**Glycine max LOC100796742 – Cytochrome c domain-containing protein**

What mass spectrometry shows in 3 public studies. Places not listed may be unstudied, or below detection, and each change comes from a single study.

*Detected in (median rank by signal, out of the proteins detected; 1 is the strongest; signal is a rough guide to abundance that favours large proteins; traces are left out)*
root; rank 480 of 5500 (1 study)
radicle; rank 750 of 3100 (1 study)
miso (microbial community with Glycine max); rank 650 of 1200 (1 study)
tempeh (microbial community with Glycine max); rank 630 of 1100 (1 study)